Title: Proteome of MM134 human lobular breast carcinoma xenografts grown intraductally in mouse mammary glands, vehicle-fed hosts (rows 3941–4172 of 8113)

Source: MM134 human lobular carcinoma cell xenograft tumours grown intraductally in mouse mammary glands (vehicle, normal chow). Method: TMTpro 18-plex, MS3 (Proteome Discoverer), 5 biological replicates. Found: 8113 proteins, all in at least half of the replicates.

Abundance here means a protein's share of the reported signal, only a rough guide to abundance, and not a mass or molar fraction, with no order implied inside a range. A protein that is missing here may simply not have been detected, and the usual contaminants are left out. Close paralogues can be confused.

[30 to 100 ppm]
{"gene": "ABCB6", "organism": "Homo sapiens"}
{"gene": "ABLIM1", "organism": "Homo sapiens"}
{"gene": "Acat2", "organism": "Mus musculus"}
{"gene": "ACYP2", "organism": "Homo sapiens"}
{"gene": "ADRM1", "organism": "Homo sapiens"}
{"gene": "AFG2A", "organism": "Homo sapiens"}
{"gene": "AFMID", "organism": "Homo sapiens"}
{"gene": "ALG1", "organism": "Homo sapiens"}
{"gene": "ANAPC1", "organism": "Homo sapiens"}
{"gene": "ANGEL2", "organism": "Homo sapiens"}
{"gene": "ANKRD46", "organism": "Homo sapiens"}
{"gene": "ANKS1A", "organism": "Homo sapiens"}
{"gene": "ANO6", "organism": "Homo sapiens"}
{"gene": "Ap3b1", "organism": "Mus musculus"}
{"gene": "Apeh", "organism": "Mus musculus"}
{"gene": "ARIH1", "organism": "Homo sapiens"}
{"gene": "Arl8a", "organism": "Mus musculus"}
{"gene": "ARMC6", "organism": "Homo sapiens"}
{"gene": "ASCC3", "organism": "Homo sapiens"}
{"gene": "ASL", "organism": "Homo sapiens"}
{"gene": "ASNS", "organism": "Homo sapiens"}
{"gene": "Atp6v0d1", "organism": "Mus musculus"}
{"gene": "Atxn10", "organism": "Mus musculus"}
{"gene": "AUP1", "organism": "Homo sapiens"}
{"gene": "BCAP29", "organism": "Homo sapiens"}
{"gene": "BCAS3", "organism": "Homo sapiens"}
{"gene": "CAMLG", "organism": "Homo sapiens"}
{"gene": "CAMSAP3", "organism": "Homo sapiens"}
{"gene": "CCDC25", "organism": "Homo sapiens"}
{"gene": "Cd200", "organism": "Mus musculus"}
{"gene": "Cd300lg", "organism": "Mus musculus"}
{"gene": "Cd38", "organism": "Mus musculus"}
{"gene": "CDC123", "organism": "Homo sapiens"}
{"gene": "Cdc42ep4", "organism": "Mus musculus"}
{"gene": "CDK5", "organism": "Homo sapiens"}
{"gene": "Cemip2", "organism": "Mus musculus"}
{"gene": "CFAP298", "organism": "Homo sapiens"}
{"gene": "CFAP36", "organism": "Homo sapiens"}
{"gene": "Cfl1", "organism": "Mus musculus"}
{"gene": "CFL2", "organism": "Homo sapiens"}
{"gene": "CHD2", "organism": "Homo sapiens"}
{"gene": "CLEC3B", "organism": "Homo sapiens"}
{"gene": "COASY", "organism": "Homo sapiens"}
{"gene": "COBLL1", "organism": "Homo sapiens"}
{"gene": "Col1a2", "organism": "Mus musculus"}
{"gene": "Col6a6", "organism": "Mus musculus"}
{"gene": "COX20", "organism": "Homo sapiens"}
{"gene": "COX6B1", "organism": "Homo sapiens"}
{"gene": "Cr1l", "organism": "Mus musculus"}
{"gene": "Cst3", "organism": "Mus musculus"}
{"gene": "CTDSPL2", "organism": "Homo sapiens"}
{"gene": "DACH1", "organism": "Homo sapiens"}
{"gene": "DCK", "organism": "Homo sapiens"}
{"gene": "Ddah1", "organism": "Mus musculus"}
{"gene": "DHX37", "organism": "Homo sapiens"}
{"gene": "Dhx8", "organism": "Mus musculus"}
{"gene": "DLG1", "organism": "Homo sapiens"}
{"gene": "Dnajb4", "organism": "Mus musculus"}
{"gene": "DNAJC24", "organism": "Homo sapiens"}
{"gene": "Dnase2", "organism": "Mus musculus"}
{"gene": "DPF2", "organism": "Homo sapiens"}
{"gene": "Dpysl3", "organism": "Mus musculus"}
{"gene": "DUSP23", "organism": "Homo sapiens"}
{"gene": "Eif5", "organism": "Mus musculus"}
{"gene": "Emcn", "organism": "Mus musculus"}
{"gene": "Epcam", "organism": "Mus musculus"}
{"gene": "FADD", "organism": "Homo sapiens"}
{"gene": "Fcgrt", "organism": "Mus musculus"}
{"gene": "FDXR", "organism": "Homo sapiens"}
{"gene": "Fkbp15", "organism": "Mus musculus"}
{"gene": "FOCAD", "organism": "Homo sapiens"}
{"gene": "FPGT", "organism": "Homo sapiens"}
{"gene": "G6PD", "organism": "Homo sapiens"}
{"gene": "GALM", "organism": "Homo sapiens"}
{"gene": "Gatd1", "organism": "Mus musculus"}
{"gene": "GCC1", "organism": "Homo sapiens"}
{"gene": "Gdap2", "organism": "Mus musculus"}
{"gene": "GFER", "organism": "Homo sapiens"}
{"gene": "GINS4", "organism": "Homo sapiens"}
{"gene": "GLE1", "organism": "Homo sapiens"}
{"gene": "GNAI2", "organism": "Homo sapiens"}
{"gene": "GOLM2", "organism": "Homo sapiens"}
{"gene": "GOPC", "organism": "Homo sapiens"}
{"gene": "GPS1", "organism": "Homo sapiens"}
{"gene": "Gstk1", "organism": "Mus musculus"}
{"gene": "H2-D1", "organism": "Mus musculus"}
{"gene": "Hacl1", "organism": "Mus musculus"}
{"gene": "HDHD5", "organism": "Homo sapiens"}
{"gene": "Hdlbp", "organism": "Mus musculus"}
{"gene": "HEATR1", "organism": "Homo sapiens"}
{"gene": "Hfe", "organism": "Mus musculus"}
{"gene": "Hspb1", "organism": "Mus musculus"}
{"gene": "Ifi202", "organism": "Mus musculus"}
{"gene": "IFT122", "organism": "Homo sapiens"}
{"gene": "IFT140", "organism": "Homo sapiens"}
{"gene": "IGFBP2", "organism": "Homo sapiens"}
{"gene": "IGSF3", "organism": "Homo sapiens"}
{"gene": "ITGA9", "organism": "Homo sapiens"}
{"gene": "Jpt2", "organism": "Mus musculus"}
{"gene": "Kat7", "organism": "Mus musculus"}
{"gene": "Khsrp", "organism": "Mus musculus"}
{"gene": "KIF4A", "organism": "Homo sapiens"}
{"gene": "KPNA1", "organism": "Homo sapiens"}
{"gene": "Krt18", "organism": "Mus musculus"}
{"gene": "Ktn1", "organism": "Mus musculus"}
{"gene": "LAMB2", "organism": "Homo sapiens"}
{"gene": "Lmna", "organism": "Mus musculus"}
{"gene": "Lonp1", "organism": "Mus musculus"}
{"gene": "LPCAT3", "organism": "Homo sapiens"}
{"gene": "LSM6", "organism": "Homo sapiens"}
{"gene": "LYPLA2", "organism": "Homo sapiens"}
{"gene": "Lyve1", "organism": "Mus musculus"}
{"gene": "Maoa", "organism": "Mus musculus"}
{"gene": "MBD3", "organism": "Homo sapiens"}
{"gene": "MED23", "organism": "Homo sapiens"}
{"gene": "MLST8", "organism": "Homo sapiens"}
{"gene": "Mogs", "organism": "Mus musculus"}
{"gene": "Mov10", "organism": "Mus musculus"}
{"gene": "MT-CO2", "organism": "Homo sapiens"}
{"gene": "MYO18A", "organism": "Homo sapiens"}
{"gene": "MYO9B", "organism": "Homo sapiens"}
{"gene": "NCLN", "organism": "Homo sapiens"}
{"gene": "Ndufa8", "organism": "Mus musculus"}
{"gene": "NDUFAF3", "organism": "Homo sapiens"}
{"gene": "Ndufv1", "organism": "Mus musculus"}
{"gene": "Ndufv2", "organism": "Mus musculus"}
{"gene": "NFATC2IP", "organism": "Homo sapiens"}
{"gene": "NGDN", "organism": "Homo sapiens"}
{"gene": "Nme2", "organism": "Mus musculus"}
{"gene": "NOSTRIN", "organism": "Homo sapiens"}
{"gene": "Nqo1", "organism": "Mus musculus"}
{"gene": "NR3C1", "organism": "Homo sapiens"}
{"gene": "Nrp1", "organism": "Mus musculus"}
{"gene": "NSDHL", "organism": "Homo sapiens"}
{"gene": "NT5DC3", "organism": "Homo sapiens"}
{"gene": "NUDT21", "organism": "Homo sapiens"}
{"gene": "OMA1", "organism": "Homo sapiens"}
{"gene": "Orc5", "organism": "Mus musculus"}
{"gene": "Ostf1", "organism": "Mus musculus"}
{"gene": "OTULIN", "organism": "Homo sapiens"}
{"gene": "OXNAD1", "organism": "Homo sapiens"}
{"gene": "PACSIN3", "organism": "Homo sapiens"}
{"gene": "PALS1", "organism": "Homo sapiens"}
{"gene": "Paox", "organism": "Mus musculus"}
{"gene": "PDE12", "organism": "Homo sapiens"}
{"gene": "PDK2", "organism": "Homo sapiens"}
{"gene": "Pex19", "organism": "Mus musculus"}
{"gene": "PFKFB2", "organism": "Homo sapiens"}
{"gene": "Pfkl", "organism": "Mus musculus"}
{"gene": "Pgls", "organism": "Mus musculus"}
{"gene": "PHF2", "organism": "Homo sapiens"}
{"gene": "PHF5A", "organism": "Homo sapiens"}
{"gene": "PHKA1", "organism": "Homo sapiens"}
{"gene": "PIGR", "organism": "Homo sapiens"}
{"gene": "Pitpnc1", "organism": "Mus musculus"}
{"gene": "Pld4", "organism": "Mus musculus"}
{"gene": "Plxdc2", "organism": "Mus musculus"}
{"gene": "PLXNA3", "organism": "Homo sapiens"}
{"gene": "POFUT1", "organism": "Homo sapiens"}
{"gene": "POLR1C", "organism": "Homo sapiens"}
{"gene": "Ppid", "organism": "Mus musculus"}
{"gene": "PPP6R1", "organism": "Homo sapiens"}
{"gene": "Prkar2b", "organism": "Mus musculus"}
{"gene": "PRPF40A", "organism": "Homo sapiens"}
{"gene": "PSMA6", "organism": "Homo sapiens"}
{"gene": "PSMB9", "organism": "Homo sapiens"}
{"gene": "Psmb9", "organism": "Mus musculus"}
{"gene": "PTPRS", "organism": "Homo sapiens"}
{"gene": "QSOX2", "organism": "Homo sapiens"}
{"gene": "RAB12", "organism": "Homo sapiens"}
{"gene": "RAB13", "organism": "Homo sapiens"}
{"gene": "Rab8b", "organism": "Mus musculus"}
{"gene": "Rabep2", "organism": "Mus musculus"}
{"gene": "RABEP2", "organism": "Homo sapiens"}
{"gene": "Rcn1", "organism": "Mus musculus"}
{"gene": "REPS2", "organism": "Homo sapiens"}
{"gene": "RGS19", "organism": "Homo sapiens"}
{"gene": "Rigi", "organism": "Mus musculus"}
{"gene": "RIOX1", "organism": "Homo sapiens"}
{"gene": "RNF31", "organism": "Homo sapiens"}
{"gene": "ROCK1", "organism": "Homo sapiens"}
{"gene": "RP2", "organism": "Homo sapiens"}
{"gene": "RPL26", "organism": "Homo sapiens"}
{"gene": "RPS3A", "organism": "Homo sapiens"}
{"gene": "RRP12", "organism": "Homo sapiens"}
{"gene": "SAMD9", "organism": "Homo sapiens"}
{"gene": "SEL1L", "organism": "Homo sapiens"}
{"gene": "Septin5", "organism": "Mus musculus"}
{"gene": "SERINC3", "organism": "Homo sapiens"}
{"gene": "SHMT1", "organism": "Homo sapiens"}
{"gene": "SLC25A22", "organism": "Homo sapiens"}
{"gene": "SLC27A2", "organism": "Homo sapiens"}
{"gene": "Slmap", "organism": "Mus musculus"}
{"gene": "Smim20", "organism": "Mus musculus"}
{"gene": "SMN1", "organism": "Homo sapiens"}
{"gene": "SPG21", "organism": "Homo sapiens"}
{"gene": "Sri", "organism": "Mus musculus"}
{"gene": "STAT6", "organism": "Homo sapiens"}
{"gene": "Stip1", "organism": "Mus musculus"}
{"gene": "STUB1", "organism": "Homo sapiens"}
{"gene": "Stx8", "organism": "Mus musculus"}
{"gene": "Synpo2", "organism": "Mus musculus"}
{"gene": "TAB1", "organism": "Homo sapiens"}
{"gene": "TBC1D10B", "organism": "Homo sapiens"}
{"gene": "TBCB", "organism": "Homo sapiens"}
{"gene": "TFIP11", "organism": "Homo sapiens"}
{"gene": "Tgoln2", "organism": "Mus musculus"}
{"gene": "THOC5", "organism": "Homo sapiens"}
{"gene": "TIA1", "organism": "Homo sapiens"}
{"gene": "TMEM134", "organism": "Homo sapiens"}
{"gene": "TMEM87A", "organism": "Homo sapiens"}
{"gene": "Tmod3", "organism": "Mus musculus"}
{"gene": "Tnfaip8", "organism": "Mus musculus"}
{"gene": "TNPO2", "organism": "Homo sapiens"}
{"gene": "Trappc4", "organism": "Mus musculus"}
{"gene": "TUBA1C", "organism": "Homo sapiens"}
{"gene": "Twf2", "organism": "Mus musculus"}
{"gene": "UQCC1", "organism": "Homo sapiens"}
{"gene": "UQCRQ", "organism": "Homo sapiens"}
{"gene": "USP13", "organism": "Homo sapiens"}
{"gene": "UTP4", "organism": "Homo sapiens"}
{"gene": "VTCN1", "organism": "Homo sapiens"}
{"gene": "WDR18", "organism": "Homo sapiens"}
{"gene": "WDR35", "organism": "Homo sapiens"}
{"gene": "WDR74", "organism": "Homo sapiens"}
{"gene": "WDR77", "organism": "Homo sapiens"}
{"gene": "XBP1", "organism": "Homo sapiens"}
{"gene": "Xpnpep1", "organism": "Mus musculus"}
{"gene": "XPO5", "organism": "Homo sapiens"}
{"gene": "ZC3H13", "organism": "Homo sapiens"}
{"gene": "ZC3H7A", "organism": "Homo sapiens"}
{"gene": "ZNF687", "organism": "Homo sapiens"}